== Sus scrofa Large ribosomal subunit protein eL21 (RPL21) ==

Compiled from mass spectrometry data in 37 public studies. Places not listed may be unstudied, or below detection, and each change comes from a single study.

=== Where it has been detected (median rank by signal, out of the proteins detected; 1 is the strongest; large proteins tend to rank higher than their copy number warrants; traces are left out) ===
  muscle satellite cells | no. 83 of 2700 (1 study)
  pancreas | no. 200 of 6500 (2 studies, 160 to 240)
  monocyte-derived macrophages | no. 39 of 170 (1 study)
  ileum | no. 170 of 3300 (1 study)
  monocyte-derived macrophages (Sus scrofa with Suid alphaherpesvirus 1) | no. 43 of 200 (1 study)
  jejunum | no. 180 of 3500 (1 study)
  WSL cells | no. 200 of 3300 (2 studies, 170 to 230)
  IPEC-J2 cells (Sus scrofa with Salmonella enterica) | no. 160 of 2100 (1 study)
  monocyte-derived macrophages (Sus scrofa with African swine fever virus) | no. 68 of 270 (1 study)
  pancreatic ductal organoids | no. 410 of 8300 (1 study)
  cecum | no. 290 of 3500 (1 study)
  IPEC-J2 cells | no. 230 of 2000 (1 study)
  distal colon | no. 380 of 3200 (1 study)
  proximal colon | no. 490 of 3500 (1 study)
  left ventricle | no. 600 of 5000 (1 study)
  mandibular alveolar bone | no. 170 of 400 (1 study)
  liver | no. 560 of 3700 (2 studies, 460 to 660)
  left atrium | no. 690 of 5200 (1 study)
  lung | no. 750 of 6100 (1 study)
  heart left ventricle | no. 570 of 3500 (1 study)
  right atrium | no. 730 of 5200 (1 study)
  maxillary alveolar bone | no. 220 of 430 (1 study)
  stomach pylorus | no. 590 of 3000 (1 study)
  right ventricle | no. 830 of 5000 (1 study)
  breast | no. 560 of 2200 (1 study)
  peripheral blood mononuclear cells | no. 650 of 2800 (1 study)
  skeletal muscle (thigh) | no. 510 of 1700 (1 study)
  skeletal muscle (upper arm) | no. 500 of 1600 (1 study)
  skeletal muscle | no. 660 of 2100 (3 studies, 570 to 1100)
  kidney | no. 890 of 3300 (1 study)
  jejunum (Sus scrofa domesticus with Porcine epidemic diarrhea virus) | no. 570 of 1300 (1 study)
  lung | no. 850 of 2800 (2 studies, 210 to 1500)
  small intestine submucosa | no. 650 of 1300 (1 study)
  jejunum | no. 680 of 1300 (1 study)
  airway leukocytes | no. 950 of 2400 (1 study)
  liver | no. 830 of 1500 (1 study)
  adenohypophysis | no. 1100 of 2600 (1 study)
  longissimus dorsi muscle | no. 1600 of 5100 (1 study)
  vocal fold | no. 910 of 1600 (1 study)
  anterior pituitary cells | no. 1900 of 6400 (1 study)
  heart | no. 1200 of 2000 (2 studies, 990 to 1500)
  granulosa cells | no. 1700 of 3700 (2 studies)
  artery | no. 1400 of 2100 (1 study)
  caudate nucleus | no. 2100 of 5100 (1 study)
  cerebral cortex | no. 2100 of 4600 (1 study)
  endometrium | no. 2500 of 5100 (1 study)

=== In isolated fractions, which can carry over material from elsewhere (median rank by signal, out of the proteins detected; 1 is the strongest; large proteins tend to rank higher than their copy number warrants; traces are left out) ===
  liver, microsomes | no. 140 of 1600 (1 study)
  small intestine, decellularized extracellular matrix | no. 180 of 730 (1 study)

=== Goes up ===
  gestational day 108 vs adult — liver microsomes of Göttingen minipigs — 1.5-fold (n=4)